== GLYMA_03G213800 (Co-chaperone protein p23) in Glycine max [A0A0R0KU36] ==

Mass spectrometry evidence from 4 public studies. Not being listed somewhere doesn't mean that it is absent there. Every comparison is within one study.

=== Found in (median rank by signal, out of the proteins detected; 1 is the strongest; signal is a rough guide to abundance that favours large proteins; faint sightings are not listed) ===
  leaf	rank 690 of 4500 (2 studies, 620 to 750)
  alternative protein food	rank 1200 of 4300 (1 study)
  seed	rank 1800 of 3500 (1 study)